# BT_1439 SusD homolog, Bacteroides thetaiotaomicron [Q8A7T5]

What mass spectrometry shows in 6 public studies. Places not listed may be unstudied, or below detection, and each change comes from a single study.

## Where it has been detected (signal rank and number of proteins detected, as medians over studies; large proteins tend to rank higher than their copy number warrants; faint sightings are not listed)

• cultured cells (Bacteroides thetaiotaomicron with Agathobacter rectalis)	#560 of 2000 (1 study)
• cultured cells	#620 of 1900 (4 studies, 400 to 770)

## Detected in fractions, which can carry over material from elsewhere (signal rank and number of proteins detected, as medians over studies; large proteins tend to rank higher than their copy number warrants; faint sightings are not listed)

• cultured cells, outer membrane vesicles	#110 of 760 (1 study)
• cultured cells, membranes	#270 of 3200 (1 study)

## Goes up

• glucose-6-phosphate dehydrogenase (BT1221) deletion vs wild type [outer membrane vesicles from cultures of Bacteroides thetaiotaomicron VPI-5482]: 7.8× (n=5)
• BT1221 (G6PDH) deletion vs wild type [whole cells of Bacteroides thetaiotaomicron VPI-5482]: 3.6× (n=6)
• rokA (glucokinase) deletion vs wild type [whole cells of Bacteroides thetaiotaomicron VPI-5482]: 3.8× (n=5)
• rokA deletion in ppGpp0 background vs ppGpp0 alone [whole cells of Bacteroides thetaiotaomicron VPI-5482]: 2.2× (n=6)

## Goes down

• egg-white protein vs glucose as sole carbon source [Bacteroides thetaiotaomicron VPI-5482 cultures in minimal medium]: 1.7× (n=3)
• mucin vs glucose as sole carbon source [Bacteroides thetaiotaomicron VPI-5482 cultures in minimal medium]: 1.8× (n=3)
• soy protein vs glucose as sole carbon source [Bacteroides thetaiotaomicron VPI-5482 cultures in minimal medium]: 1.6× (n=3)
• ppGpp0 in rokA deletion vs rokA deletion alone [whole cells of Bacteroides thetaiotaomicron VPI-5482]: 1.5× (n=5)